## Chlamydomonas reinhardtii CHLRE_09g389300v5 (U2A'/phosphoprotein 32 family A C-terminal domain-containing protein)

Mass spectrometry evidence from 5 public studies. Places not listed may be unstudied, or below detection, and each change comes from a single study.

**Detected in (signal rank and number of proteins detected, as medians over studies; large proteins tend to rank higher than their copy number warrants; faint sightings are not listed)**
cultured cells — #3500 of 7100 (3 studies, 3100 to 6300)

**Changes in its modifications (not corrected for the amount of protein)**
S676 phosphorylation (CHLRE_09g389300v5): high light for 24 h vs normal light — Chlamydomonas reinhardtii cells grown photoautotrophically in TP medium (strains CC-124, CC-125 and CC-4375 IFT46::YFP) — 2.3x higher (n=12)
S936 phosphorylation (CHLRE_09g389300v5): PetD ΔN vs wild type — Chlamydomonas reinhardtii cells — 3.4x higher (n=4)
S943 phosphorylation (CHLRE_09g389300v5): PetD ΔN vs wild type — Chlamydomonas reinhardtii cells — 2.4x higher (n=4)